PF3D7_1015000 – FAD synthetase, putative, Plasmodium falciparum

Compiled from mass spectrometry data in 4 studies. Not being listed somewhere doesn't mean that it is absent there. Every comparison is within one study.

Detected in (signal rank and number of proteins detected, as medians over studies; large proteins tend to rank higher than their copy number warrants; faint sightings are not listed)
  gametocytes  rank 920 of 4300 (1 study)
  cultured cells  rank 1900 of 3800 (2 studies, 1400 to 2400)
  stage V gametocytes  rank 1500 of 2300 (1 study)
  asexual blood stage (Plasmodium falciparum with Homo sapiens)  rank 3000 of 5900 (1 study)

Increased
  GID1 knockout vs wild type, in Plasmodium falciparum parasites in cultured human red blood cells, whole cell lysate: 1.7x (n=5)
  GID2 knockout vs wild type, in Plasmodium falciparum parasites in cultured human red blood cells, whole cell lysate: 2x (n=5)